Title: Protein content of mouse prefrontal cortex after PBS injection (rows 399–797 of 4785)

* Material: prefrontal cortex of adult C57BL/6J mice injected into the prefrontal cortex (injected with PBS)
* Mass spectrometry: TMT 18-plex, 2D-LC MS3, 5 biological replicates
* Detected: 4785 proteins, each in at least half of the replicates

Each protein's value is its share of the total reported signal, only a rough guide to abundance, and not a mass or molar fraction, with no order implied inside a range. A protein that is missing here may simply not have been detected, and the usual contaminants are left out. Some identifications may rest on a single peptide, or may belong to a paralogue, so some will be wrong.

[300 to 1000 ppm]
Gene,Accession,Protein name
Abi2,P62484,Abl interactor 2
Abr,Q5SSL4,Active breakpoint cluster region-related protein
Acot13,Q9CQR4,Acyl-coenzyme A thioesterase 13
Acsbg1,Q99PU5,Long-chain-fatty-acid--CoA ligase ACSBG1
Acsl6,Q91WC3,Long-chain-fatty-acid--CoA ligase 6
Adam22,Q9R1V6,Disintegrin and metalloproteinase domain-containing protein 22
Add1,Q9QYC0,Alpha-adducin
Add3,Q9QYB5,Gamma-adducin
Adh5,P28474,Alcohol dehydrogenase class-3
Adk,P55264,Adenosine kinase
Afg3l2,Q8JZQ2,Mitochondrial inner membrane m-AAA protease component AFG3L2
Ahcy,P50247,Adenosylhomocysteinase
Ak3,Q9WTP7,"GTP:AMP phosphotransferase AK3, mitochondrial"
Akap5,D3YVF0,A-kinase anchor protein 5
Akr1a1,Q9JII6,Aldo-keto reductase family 1 member A1
Akr1b1,P45376,Aldo-keto reductase family 1 member B1
Aldh2,P47738,"Aldehyde dehydrogenase, mitochondrial"
Aldh7a1,Q9DBF1,Alpha-aminoadipic semialdehyde dehydrogenase
Anks1b,Q8BIZ1,Ankyrin repeat and sterile alpha motif domain-containing protein 1B
Anxa5,P48036,Annexin A5
Ap1b1,O35643,AP-1 complex subunit beta-1
Apoa1,Q00623,Apolipoprotein A-I
Arfgap1,Q9EPJ9,ADP-ribosylation factor GTPase-activating protein 1
Arpc1a,Q9R0Q6,Actin-related protein 2/3 complex subunit 1A
Arpc3,Q9JM76,Actin-related protein 2/3 complex subunit 3
Arpc4,P59999,Actin-related protein 2/3 complex subunit 4
Asrgl1,Q8C0M9,Isoaspartyl peptidase/L-asparaginase
Atl1,Q8BH66,Atlastin-1
Atp1b2,P14231,Sodium/potassium-transporting ATPase subunit beta-2
Atp2b3,Q0VF55,Calcium-transporting ATPase
Atp2b4,Q6Q477,Plasma membrane calcium-transporting ATPase 4
Atp6v0c,P63082,V-type proton ATPase 16 kDa proteolipid subunit c
Atp8a1,P70704,Phospholipid-transporting ATPase IA
Auh,Q9JLZ3,"Methylglutaconyl-CoA hydratase, mitochondrial"
Bdh1,Q80XN0,"D-beta-hydroxybutyrate dehydrogenase, mitochondrial"
Bpnt1,Q9Z0S1,"3'(2'),5'-bisphosphate nucleotidase 1"
Cacna2d1,O08532,Voltage-dependent calcium channel subunit alpha-2/delta-1
Cadm1,Q8R5M8,Cell adhesion molecule 1
Cadm3,Q99N28,Cell adhesion molecule 3
Camk2d,Q6PHZ2,Calcium/calmodulin-dependent protein kinase type II subunit delta
Cap1,P40124,Adenylyl cyclase-associated protein 1
Capn2,O08529,Calpain-2 catalytic subunit
Cask,O70589,Peripheral plasma membrane protein CASK
Caskin1,Q6P9K8,Caskin-1
Cd47,Q61735,Leukocyte surface antigen CD47
Cdc37,Q61081,Hsp90 co-chaperone Cdc37
Cldn11,Q60771,Claudin-11
Clip2,Q9Z0H8,CAP-Gly domain-containing linker protein 2
Clta,O08585,Clathrin light chain A
Clu,Q06890,Clusterin
Cmpk1,Q9DBP5,UMP-CMP kinase
Cndp2,Q9D1A2,Cytosolic non-specific dipeptidase
Cox4i1,P19783,"Cytochrome c oxidase subunit 4 isoform 1, mitochondrial"
Cox5a,P12787,"Cytochrome c oxidase subunit 5A, mitochondrial"
Cox6b1,P56391,Cytochrome c oxidase subunit 6B1
Cpne6,Q9Z140,Copine-6
Csde1,Q91W50,Cold shock domain-containing protein E1
Cse1l,Q9ERK4,Exportin-2
Csnk2a1,Q60737,Casein kinase II subunit alpha
Cspg5,Q71M36,Chondroitin sulfate proteoglycan 5
Ctbp1,O88712,C-terminal-binding protein 1
Ctnnb1,Q02248,Catenin beta-1
Cttn,Q60598,Src substrate cortactin
Cyb5r3,Q9DCN2,NADH-cytochrome b5 reductase 3
Cyc1,Q9D0M3,"Cytochrome c1, heme protein, mitochondrial"
Cycs,P62897,"Cytochrome c, somatic"
Dars1,Q922B2,"Aspartate--tRNA ligase, cytoplasmic"
Dbi,P31786,Acyl-CoA-binding protein
Dctn2,Q99KJ8,Dynactin subunit 2
Ddx1,Q91VR5,ATP-dependent RNA helicase DDX1
Ddx3x,Q62167,ATP-dependent RNA helicase DDX3X
Ddx5,Q61656,Probable ATP-dependent RNA helicase DDX5
Dhx9,O70133,ATP-dependent RNA helicase A
Diras2,Q5PR73,GTP-binding protein Di-Ras2
Dlst,Q9D2G2,"Dihydrolipoyllysine-residue succinyltransferase component of 2-oxoglutarate dehydrogenase complex, mitochondrial"
Dnaja2,Q9QYJ0,DnaJ homolog subfamily A member 2
Dnajc5,P60904,DnaJ homolog subfamily C member 5
Dnajc6,Q80TZ3,Auxilin
Dnm3,Q8BZ98,Dynamin-3
Dpp10,Q6NXK7,Inactive dipeptidyl peptidase 10
Dpp6,Q9Z218,A-type potassium channel modulatory protein DPP6
Dst,Q91ZU6,Dystonin
Dusp3,Q9D7X3,Dual specificity protein phosphatase 3
Dync1i1,O88485,Cytoplasmic dynein 1 intermediate chain 1
Dync1li1,Q8R1Q8,Cytoplasmic dynein 1 light intermediate chain 1
Dynll1,P63168,"Dynein light chain 1, cytoplasmic"
Dynll2,Q9D0M5,"Dynein light chain 2, cytoplasmic"
Eea1,Q8BL66,Early endosome antigen 1
Eef1g,Q9D8N0,Elongation factor 1-gamma
Eif4a2,P10630,Eukaryotic initiation factor 4A-II
Eprs1,Q8CGC7,Bifunctional glutamate/proline--tRNA ligase
Erc2,Q6PH08,ERC protein 2
Etfa,Q99LC5,"Electron transfer flavoprotein subunit alpha, mitochondrial"
Etfb,Q9DCW4,Electron transfer flavoprotein subunit beta
Fdps,Q920E5,Farnesyl pyrophosphate synthase
Fga,E9PV24,Fibrinogen alpha chain
Fgb,Q8K0E8,Fibrinogen beta chain
Flna,Q8BTM8,Filamin-A
Flot1,O08917,Flotillin-1
Flot2,Q60634,Flotillin-2
Fus,P56959,RNA-binding protein FUS
Ganab,Q8BHN3,Neutral alpha-glucosidase AB
Gas7,Q60780,Growth arrest-specific protein 7
Gatd3,Q9D172,"Glutamine amidotransferase-like class 1 domain-containing protein 3, mitochondrial"
Glod4,Q9CPV4,Glyoxalase domain-containing protein 4
Gnai1,B2RSH2,Guanine nucleotide-binding protein G(i) subunit alpha-1
Gnb1,P62874,Guanine nucleotide-binding protein G(I)/G(S)/G(T) subunit beta-1
Gnb2,P62880,Guanine nucleotide-binding protein G(I)/G(S)/G(T) subunit beta-2
Gpd1l,Q3ULJ0,Glycerol-3-phosphate dehydrogenase 1-like protein
Gphn,Q8BUV3,Gephyrin
Gpm6b,P35803,Neuronal membrane glycoprotein M6-b
Gpx4,O70325,Phospholipid hydroperoxide glutathione peroxidase GPX4
Grb2,Q60631,Growth factor receptor-bound protein 2
Gsk3b,Q9WV60,Glycogen synthase kinase-3 beta
Gstm5,P48774,Glutathione S-transferase Mu 5
Hdgf,P51859,Hepatoma-derived growth factor
Hmgb1,P63158,High mobility group protein B1
Hnrnpa1,P49312,Heterogeneous nuclear ribonucleoprotein A1
Hnrnpa3,Q8BG05,Heterogeneous nuclear ribonucleoprotein A3
Hnrnpc,Q9Z204,Heterogeneous nuclear ribonucleoproteins C1/C2
Hnrnpd,Q60668,Heterogeneous nuclear ribonucleoprotein D0
Hnrnpr,Q8VHM5,Heterogeneous nuclear ribonucleoprotein R
Hpca,P84075,Neuron-specific calcium-binding protein hippocalcin
Hpx,Q91X72,Hemopexin
Iars2,Q8BIJ6,"Isoleucine--tRNA ligase, mitochondrial"
Icam5,Q60625,Intercellular adhesion molecule 5
Idh1,O88844,Isocitrate dehydrogenase [NADP] cytoplasmic
Ilf2,Q9CXY6,Interleukin enhancer-binding factor 2
Impa1,O55023,Inositol monophosphatase 1
Itsn1,Q9Z0R4,Intersectin-1
Kcnab2,P62482,Voltage-gated potassium channel subunit beta-2
Kiaa0513,Q8R0A7,Uncharacterized protein KIAA0513
Kif1a,P33173,Kinesin-like protein KIF1A
Kif2a,P28740,Kinesin-like protein KIF2A
Kif5c,P28738,Kinesin heavy chain isoform 5C
Kpnb1,P70168,Importin subunit beta-1
Lap3,Q9CPY7,Cytosol aminopeptidase
Lasp1,Q61792,LIM and SH3 domain protein 1
Lin7a,Q8JZS0,Protein lin-7 homolog A
Lmnb1,P14733,Lamin-B1
Lrp1,Q91ZX7,Prolow-density lipoprotein receptor-related protein 1
Lrrc7,Q80TE7,Leucine-rich repeat-containing protein 7
Lta4h,P24527,Leukotriene A-4 hydrolase
Maoa,Q64133,Amine oxidase [flavin-containing] A
Map4,P27546,Microtubule-associated protein 4
Mapre2,Q8R001,Microtubule-associated protein RP/EB family member 2
Matr3,Q8K310,Matrin-3
Mgll,O35678,Monoglyceride lipase
Mtch2,Q791V5,Mitochondrial carrier homolog 2
Mtpn,P62774,Myotrophin
Myl12b,Q3THE2,Myosin regulatory light chain 12B
Myo18a,Q9JMH9,Unconventional myosin-XVIIIa
Myo6,Q64331,Unconventional myosin-VI
Nap1l4,Q78ZA7,Nucleosome assembly protein 1-like 4
Napa,Q9DB05,Alpha-soluble NSF attachment protein
Nars1,Q8BP47,"Asparagine--tRNA ligase, cytoplasmic"
Ncald,Q91X97,Neurocalcin-delta
Ncan,P55066,Neurocan core protein
Ndufa10,Q99LC3,"NADH dehydrogenase [ubiquinone] 1 alpha subcomplex subunit 10, mitochondrial"
Ndufa13,Q9ERS2,NADH dehydrogenase [ubiquinone] 1 alpha subcomplex subunit 13
Ndufa6,Q9CQZ5,NADH dehydrogenase [ubiquinone] 1 alpha subcomplex subunit 6
Ndufa7,Q9Z1P6,NADH dehydrogenase [ubiquinone] 1 alpha subcomplex subunit 7
Ndufa8,Q9DCJ5,NADH dehydrogenase [ubiquinone] 1 alpha subcomplex subunit 8
Ndufb10,Q9DCS9,NADH dehydrogenase [ubiquinone] 1 beta subcomplex subunit 10
Ndufb11,O09111,"NADH dehydrogenase [ubiquinone] 1 beta subcomplex subunit 11, mitochondrial"
Ndufs3,Q9DCT2,"NADH dehydrogenase [ubiquinone] iron-sulfur protein 3, mitochondrial"
Ndufs4,Q9CXZ1,"NADH dehydrogenase [ubiquinone] iron-sulfur protein 4, mitochondrial"
Ndufs6,P52503,"NADH dehydrogenase [ubiquinone] iron-sulfur protein 6, mitochondrial"
Ndufs8,Q8K3J1,"NADH dehydrogenase [ubiquinone] iron-sulfur protein 8, mitochondrial"
Nefh,P19246,Neurofilament heavy polypeptide
Negr1,Q80Z24,Neuronal growth regulator 1
Nme1,P15532,Nucleoside diphosphate kinase A
Ogdhl,E9Q7L0,oxoglutarate dehydrogenase (succinyl-transferring)
Otub1,Q7TQI3,Ubiquitin thioesterase OTUB1
P4hb,P09103,Protein disulfide-isomerase
Pa2g4,P50580,Proliferation-associated protein 2G4
Pafah1b1,P63005,Platelet-activating factor acetylhydrolase IB subunit beta
Pals2,Q9JLB0,Protein PALS2
Pc,Q05920,"Pyruvate carboxylase, mitochondrial"
Pcca,Q91ZA3,"Propionyl-CoA carboxylase alpha chain, mitochondrial"
Pdcd6ip,Q9WU78,Programmed cell death 6-interacting protein
Pde2a,Q922S4,"cGMP-dependent 3',5'-cyclic phosphodiesterase"
Pdhx,Q8BKZ9,"Pyruvate dehydrogenase protein X component, mitochondrial"
Pdia4,P08003,Protein disulfide-isomerase A4
Pdxk,Q8K183,Pyridoxal kinase
Pdxp,P60487,Chronophin
Pfn2,Q9JJV2,Profilin-2
Pgd,Q9DCD0,"6-phosphogluconate dehydrogenase, decarboxylating"
Phf24,Q80TL4,PHD finger protein 24
Phgdh,Q61753,D-3-phosphoglycerate dehydrogenase
Pi4ka,E9Q3L2,Phosphatidylinositol 4-kinase alpha
Pin1,Q9QUR7,Peptidyl-prolyl cis-trans isomerase NIMA-interacting 1
Pip5k1c,O70161,Phosphatidylinositol 4-phosphate 5-kinase type-1 gamma
Pitpna,P53810,Phosphatidylinositol transfer protein alpha isoform
Plg,P20918,Plasminogen
Ppa2,Q91VM9,"Inorganic pyrophosphatase 2, mitochondrial"
Ppfia3,P60469,Liprin-alpha-3
Ppib,P24369,Peptidyl-prolyl cis-trans isomerase B
Ppme1,Q8BVQ5,Protein phosphatase methylesterase 1
Ppp1r7,Q3UM45,Protein phosphatase 1 regulatory subunit 7
Ppp2r5e,Q61151,Serine/threonine-protein phosphatase 2A 56 kDa regulatory subunit epsilon isoform
Ppp3cb,P48453,Serine/threonine-protein phosphatase 2B catalytic subunit beta isoform
Ppp5c,Q60676,Serine/threonine-protein phosphatase 5
Prdx3,P20108,"Thioredoxin-dependent peroxide reductase, mitochondrial"
Prkar2a,P12367,cAMP-dependent protein kinase type II-alpha regulatory subunit
Prkar2b,P31324,cAMP-dependent protein kinase type II-beta regulatory subunit
Prkce,P16054,Protein kinase C epsilon type
Prmt1,Q9JIF0,Protein arginine N-methyltransferase 1
Prps1,Q9D7G0,Ribose-phosphate pyrophosphokinase 1
Prxl2a,Q9CYH2,Peroxiredoxin-like 2A
Psat1,Q99K85,Phosphoserine aminotransferase
Psip1,Q99JF8,PC4 and SFRS1-interacting protein
Psma1,Q9R1P4,Proteasome subunit alpha type-1
Psma4,Q9R1P0,Proteasome subunit alpha type-4
Psma5,Q9Z2U1,Proteasome subunit alpha type-5
Psma6,Q9QUM9,Proteasome subunit alpha type-6
Psma7,Q9Z2U0,Proteasome subunit alpha type-7
Psmb5,O55234,Proteasome subunit beta type-5
Psmc1,P62192,26S proteasome regulatory subunit 4
Psmc2,P46471,26S proteasome regulatory subunit 7
Psmc5,P62196,26S proteasome regulatory subunit 8
Psmd12,Q9D8W5,26S proteasome non-ATPase regulatory subunit 12
Ptk2b,Q9QVP9,Protein-tyrosine kinase 2-beta
Ptms,Q9D0J8,Parathymosin
Pygm,Q9WUB3,"Glycogen phosphorylase, muscle form"
Pzp,Q61838,Pregnancy zone protein
Rab10,P61027,Ras-related protein Rab-10
Rab35,Q6PHN9,Ras-related protein Rab-35
Rab6b,P61294,Ras-related protein Rab-6B
Ran,P62827,GTP-binding nuclear protein Ran
Rasal1,Q9Z268,RasGAP-activating-like protein 1
Rhoa,Q9QUI0,Transforming protein RhoA
Rhob,P62746,Rho-related GTP-binding protein RhoB
Rnh1,Q91VI7,Ribonuclease inhibitor
Rnpep,Q8VCT3,Aminopeptidase B
Rpl10a,P53026,Large ribosomal subunit protein uL1
Rpl23a,P62751,Large ribosomal subunit protein uL23
Rpl24,Q8BP67,Large ribosomal subunit protein eL24
Rpl3,P27659,Large ribosomal subunit protein uL3
Rpl31,P62900,Large ribosomal subunit protein eL31
Rpl4,Q9D8E6,Large ribosomal subunit protein uL4
Rpl5,P47962,Large ribosomal subunit protein uL18
Rpl6,P47911,Large ribosomal subunit protein eL6
Rpl7,P14148,Large ribosomal subunit protein uL30
Rpl9,P51410,Large ribosomal subunit protein uL6
Rpn1,Q91YQ5,Dolichyl-diphosphooligosaccharide--protein glycosyltransferase subunit 1
Rps10,P63325,Small ribosomal subunit protein eS10
Rps12,P63323,Small ribosomal subunit protein eS12
Rps13,P62301,Small ribosomal subunit protein uS15
Rps17,P63276,Small ribosomal subunit protein eS17
Rps20,P60867,Small ribosomal subunit protein uS10
Rps4x,P62702,Small ribosomal subunit protein eS4
Rufy3,Q9D394,Protein RUFY3
Ryr2,E9Q401,Ryanodine receptor 2
Samm50,Q8BGH2,Sorting and assembly machinery component 50 homolog
Sbf1,Q6ZPE2,Myotubularin-related protein 5
Scn2a,B1AWN6,Sodium channel protein type 2 subunit alpha
Scn2b,Q56A07,Sodium channel regulatory subunit beta-2
Septin11,Q8C1B7,Septin-11
Septin6,Q9R1T4,Septin-6
Serpina3k,P07759,Serine protease inhibitor A3K
Set,Q9EQU5,Protein SET
Sfpq,Q8VIJ6,"Splicing factor, proline- and glutamine-rich"
Sfxn5,Q925N0,Sideroflexin-5
Sh3glb2,Q8R3V5,Endophilin-B2
Shank2,Q80Z38,SH3 and multiple ankyrin repeat domains protein 2
Sirt2,Q8VDQ8,NAD-dependent protein deacetylase sirtuin-2
Skp1,Q9WTX5,S-phase kinase-associated protein 1
Slc17a6,Q8BLE7,Vesicular glutamate transporter 2
Slc2a3,P32037,"Solute carrier family 2, facilitated glucose transporter member 3"
Slc6a1,P31648,Sodium- and chloride-dependent GABA transporter 1
Slc6a11,P31650,Sodium- and chloride-dependent GABA transporter 3
Snd1,Q78PY7,Staphylococcal nuclease domain-containing protein 1
Sod2,P09671,"Superoxide dismutase [Mn], mitochondrial"
Sorbs2,Q3UTJ2,Sorbin and SH3 domain-containing protein 2
Spr,Q64105,Sepiapterin reductase
Sptb,P15508,"Spectrin beta chain, erythrocytic"
Srr,Q9QZX7,Serine racemase
St13,Q99L47,Hsc70-interacting protein
Strap,Q9Z1Z2,Serine-threonine kinase receptor-associated protein
Suclg1,Q9WUM5,"Succinate--CoA ligase [ADP/GDP-forming] subunit alpha, mitochondrial"
Sv2a,Q9JIS5,Synaptic vesicle glycoprotein 2A
Syncrip,Q7TMK9,Heterogeneous nuclear ribonucleoprotein Q
Synpo,Q8CC35,Synaptopodin
Synpr,Q8BGN8,Synaptoporin
Tardbp,Q921F2,TAR DNA-binding protein 43
Tfrc,Q62351,Transferrin receptor protein 1
Tmod2,Q9JKK7,Tropomodulin-2
Tom1l2,Q5SRX1,TOM1-like protein 2
Tpm1,P58771,Tropomyosin alpha-1 chain
Tpm3,P21107,Tropomyosin alpha-3 chain
Tpm3-rs7,D3Z2H9,"Tropomyosin 3, related sequence 7"
Tpp2,Q64514,Tripeptidyl-peptidase 2
Tppp,Q7TQD2,Tubulin polymerization-promoting protein
Tpt1,P63028,Translationally-controlled tumor protein
Trim2,Q9ESN6,Tripartite motif-containing protein 2
Ube2l3,P68037,Ubiquitin-conjugating enzyme E2 L3
Ugp2,Q91ZJ5,UTP--glucose-1-phosphate uridylyltransferase
Uqcrq,Q9CQ69,Cytochrome b-c1 complex subunit 8
Usp7,Q6A4J8,Ubiquitin carboxyl-terminal hydrolase 7
Usp9x,P70398,Ubiquitin carboxyl-terminal hydrolase 9X
Vamp2,P63044,Vesicle-associated membrane protein 2
Vapa,Q9WV55,Vesicle-associated membrane protein-associated protein A
Vcl,Q64727,Vinculin
Vim,P20152,Vimentin
Wars1,P32921,"Tryptophan--tRNA ligase, cytoplasmic"
Wasf1,Q8R5H6,Actin-binding protein WASF1
Xpnpep1,Q6P1B1,Xaa-Pro aminopeptidase 1
Xpo1,Q6P5F9,Exportin-1
Yars1,Q91WQ3,"Tyrosine--tRNA ligase, cytoplasmic"

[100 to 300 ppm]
Symbol,Accession,Name
Acad9,Q8JZN5,"Complex I assembly factor ACAD9, mitochondrial"
Actn2,Q9JI91,Alpha-actinin-2
Adss2,P46664,Adenylosuccinate synthetase isozyme 2
Agap2,Q3UHD9,"Arf-GAP with GTPase, ANK repeat and PH domain-containing protein 2"
Ahnak,E9Q616,AHNAK nucleoprotein (desmoyokin)
Alg2,Q9DBE8,"Alpha-1,3/1,6-mannosyltransferase ALG2"
Ass1,P16460,Argininosuccinate synthase
Atic,Q9CWJ9,Bifunctional purine biosynthesis protein ATIC
Atp5f1d,Q9D3D9,"ATP synthase F(1) complex subunit delta, mitochondrial"
Atp5f1e,P56382,"ATP synthase F(1) complex subunit epsilon, mitochondrial"
Atp5mg,Q9CPQ8,"ATP synthase F(0) complex subunit g, mitochondrial"
Atp6ap1,Q9R1Q9,V-type proton ATPase subunit S1
Cacybp,Q9CXW3,Calcyclin-binding protein
Calb2,Q08331,Calretinin
Cd200,O54901,OX-2 membrane glycoprotein
Cend1,Q9JKC6,Cell cycle exit and neuronal differentiation protein 1
Clasp2,Q8BRT1,CLIP-associating protein 2
Clip1,Q922J3,CAP-Gly domain-containing linker protein 1
Cops2,P61202,COP9 signalosome complex subunit 2
Cops3,O88543,COP9 signalosome complex subunit 3
Cotl1,Q9CQI6,Coactosin-like protein
Crk,Q64010,Adapter molecule crk
Csnk2b,P67871,Casein kinase II subunit beta
Cyrib,Q921M7,CYFIP-related Rac1 interactor B
Dlg1,Q811D0,Disks large homolog 1
Dync1i2,O88487,Cytoplasmic dynein 1 intermediate chain 2
Dync1li2,Q6PDL0,Cytoplasmic dynein 1 light intermediate chain 2
Eif3l,Q8QZY1,Eukaryotic translation initiation factor 3 subunit L
Fn1,P11276,Fibronectin
G3bp2,P97379,Ras GTPase-activating protein-binding protein 2
Gad1,P48318,Glutamate decarboxylase 1
Gad2,P48320,Glutamate decarboxylase 2
Glo1,Q9CPU0,Lactoylglutathione lyase
Gnai2,P08752,Guanine nucleotide-binding protein G(i) subunit alpha-2
Gnaz,O70443,Guanine nucleotide-binding protein G(z) subunit alpha
Gpd1,P13707,"Glycerol-3-phosphate dehydrogenase [NAD(+)], cytoplasmic"
Gpr158,Q8C419,Metabotropic glycine receptor
Gria1,P23818,Glutamate receptor 1
Grm3,Q9QYS2,Metabotropic glutamate receptor 3
Hprt1,P00493,Hypoxanthine-guanine phosphoribosyltransferase
Ipo5,Q8BKC5,Importin-5
Iqsec1,Q8R0S2,IQ motif and SEC7 domain-containing protein 1
Itpa,Q9D892,Inosine triphosphate pyrophosphatase
Itpka,Q8R071,Inositol-trisphosphate 3-kinase A
Khsrp,Q3U0V1,Far upstream element-binding protein 2
Kif21a,Q9QXL2,Kinesin-like protein KIF21A
L1cam,P11627,Neural cell adhesion molecule L1
Lcp1,Q61233,Plastin-2
Lmnb2,P21619,Lamin-B2
Lonp1,Q8CGK3,"Lon protease homolog, mitochondrial"
Lrrc57,Q9D1G5,Leucine-rich repeat-containing protein 57
Mecp2,Q9Z2D6,Methyl-CpG-binding protein 2
Mgst3,Q9CPU4,"Glutathione S-transferase 3, mitochondrial"
Mobp,Q9D2P8,Myelin-associated oligodendrocyte basic protein
Msn,P26041,Moesin
Ndufa5,Q9CPP6,NADH dehydrogenase [ubiquinone] 1 alpha subcomplex subunit 5
Ndufb5,Q9CQH3,"NADH dehydrogenase [ubiquinone] 1 beta subcomplex subunit 5, mitochondrial"
Ndufb9,Q9CQJ8,NADH dehydrogenase [ubiquinone] 1 beta subcomplex subunit 9
Ndufs7,Q9DC70,"NADH dehydrogenase [ubiquinone] iron-sulfur protein 7, mitochondrial"
Nipsnap1,O55125,Protein NipSnap homolog 1
Nudt3,Q9JI46,Diphosphoinositol polyphosphate phosphohydrolase 1
Phyhipl,Q8BGT8,Phytanoyl-CoA hydroxylase-interacting protein-like
Ppp1r9b,Q6R891,Neurabin-2
Psmc3,O88685,26S proteasome regulatory subunit 6A
Rab3gap2,Q8BMG7,Rab3 GTPase-activating protein non-catalytic subunit
Rap1gap,A2ALS5,Rap1 GTPase-activating protein 1
Rpl12,P35979,Large ribosomal subunit protein uL11
Rpl27a,P14115,Large ribosomal subunit protein uL15
Rpn2,Q9DBG6,Dolichyl-diphosphooligosaccharide--protein glycosyltransferase subunit 2
Rps18,P62270,Small ribosomal subunit protein uS13
Rps6,P62754,Small ribosomal subunit protein eS6
Rps7,P62082,Small ribosomal subunit protein eS7
Scai,Q8C8N2,Protein SCAI
Septin2,P42208,Septin-2
Septin4,P28661,Septin-4
Sgip1,Q8VD37,SH3-containing GRB2-like protein 3-interacting protein 1
Sgta,Q8BJU0,Small glutamine-rich tetratricopeptide repeat-containing protein alpha
Shank1,D3YZU1,SH3 and multiple ankyrin repeat domains protein 1
Slc25a11,Q9CR62,Mitochondrial 2-oxoglutarate/malate carrier protein
Snap47,Q8R570,Synaptosomal-associated protein 47
Syne1,Q6ZWR6,Nesprin-1
Syt7,Q9R0N7,Synaptotagmin-7
Thop1,Q8C1A5,Thimet oligopeptidase
Tubb4b,P68372,Tubulin beta-4B chain
Ube2m,P61082,NEDD8-conjugating enzyme Ubc12
Ubqln2,Q9QZM0,Ubiquilin-2
Usp14,Q9JMA1,Ubiquitin carboxyl-terminal hydrolase 14
Vapb,Q9QY76,Vesicle-associated membrane protein-associated protein B
Vat1l,Q80TB8,Synaptic vesicle membrane protein VAT-1 homolog-like